Title: Saccharomyces cerevisiae INP54 – Phosphatidylinositol 4,5-bisphosphate 5-phosphatase INP54 [Q08227]

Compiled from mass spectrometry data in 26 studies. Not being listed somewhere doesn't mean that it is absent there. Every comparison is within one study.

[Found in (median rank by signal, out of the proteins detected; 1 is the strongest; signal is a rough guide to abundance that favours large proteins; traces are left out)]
* cultured cells	no. 2500 of 3800 (23 studies, middle half 2100 to 2600)

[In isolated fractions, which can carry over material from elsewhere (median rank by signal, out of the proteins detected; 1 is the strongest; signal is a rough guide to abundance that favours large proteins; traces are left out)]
* cultured cells, ER membranes, Elo3 immunoisolation	no. 190 of 2100 (1 study)
* cultured cells, vacuolar membrane	no. 300 of 2600 (1 study)
* cultured cells, ER membranes, Rtn1 immunoisolation	no. 290 of 1600 (1 study)
* cultured cells, carbonate-washed membranes	no. 620 of 2900 (1 study)
* cultured cells, mitochondria	no. 780 of 2800 (1 study)

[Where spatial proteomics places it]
* endoplasmic reticulum	yeast cells

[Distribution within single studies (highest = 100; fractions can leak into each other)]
* fractions of cultured cells: ER membranes, Rtn1 immunoisolation 100, carbonate-washed membranes 28, crude membranes 15, whole 14
* fractions of cultured cells: 6,000 g pellet 100, 3,000 g pellet 89, 1,000 g pellet 68, 12,000 g pellet 64, down to 78,000 g pellet 5

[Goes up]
* ups1Δ vs wild type, in Saccharomyces cerevisiae cells grown in synthetic complete glucose medium: 1.6-fold (n=4)
* ethanol vs glucose as carbon source, wild type, in Saccharomyces cerevisiae cells: 1.5-fold (n=4)

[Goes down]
* desiccated and rehydrated soluble fraction vs total lysate, in clarified lysate of Saccharomyces cerevisiae BY4742 cells from log-phase culture: 2.5-fold (n=3)
* 37 °C vs 23 °C in wild type, in mitochondria isolated from Saccharomyces cerevisiae YPH499 cells: 1.5-fold (n=4)

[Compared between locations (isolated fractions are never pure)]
* Elo3-isolated ER membranes vs whole cell lysate, in Saccharomyces cerevisiae cells expressing Elo3 bait grown in SCD complete medium: 28-fold higher (n=3)
* Rtn1-isolated ER membranes vs whole cell lysate, in Saccharomyces cerevisiae cells expressing Rtn1 bait grown in SCD complete medium: 21-fold higher (n=3)